**2-haloacid dehalogenase (LPU83_1088), Rhizobium favelukesii**

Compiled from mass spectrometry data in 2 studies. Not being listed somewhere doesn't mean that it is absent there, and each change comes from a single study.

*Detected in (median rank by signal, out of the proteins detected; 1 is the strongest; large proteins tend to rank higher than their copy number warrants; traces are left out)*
cultured cells — #180 of 3300 (1 study)

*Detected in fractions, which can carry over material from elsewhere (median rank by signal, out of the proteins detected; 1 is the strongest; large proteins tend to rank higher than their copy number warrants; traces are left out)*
cultured cells, culture medium — #300 of 1000 (1 study)
cultured cells, cytosol — #500 of 1800 (1 study)
cultured cells, membranes — #660 of 2800 (1 study)